Tc00.1047053508813.80 (EF-hand domain-containing protein) in Trypanosoma cruzi

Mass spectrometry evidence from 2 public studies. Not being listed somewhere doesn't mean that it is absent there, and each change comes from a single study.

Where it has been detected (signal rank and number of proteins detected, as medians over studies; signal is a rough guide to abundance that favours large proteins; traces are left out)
trypomastigotes  no. 1000 of 3400 (1 study)
amastigotes  no. 1400 of 4700 (1 study)
cultured cells  no. 1100 of 1900 (1 study)
epimastigotes  no. 2500 of 7500 (1 study)